# OsJ_16146 (Uncharacterized protein) in Oryza sativa

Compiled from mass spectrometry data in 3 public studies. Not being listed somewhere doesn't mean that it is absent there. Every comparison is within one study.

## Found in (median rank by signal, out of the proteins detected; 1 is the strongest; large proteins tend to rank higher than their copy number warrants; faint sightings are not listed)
* seed — rank 290 of 6000 (1 study)
* cultured cells — rank 200 of 1900 (1 study)
* leaf — rank 1700 of 7700 (2 studies, 770 to 2700)

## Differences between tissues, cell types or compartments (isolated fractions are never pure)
* Oryza sativa | seed vs leaf | 3.5-fold higher (n=3)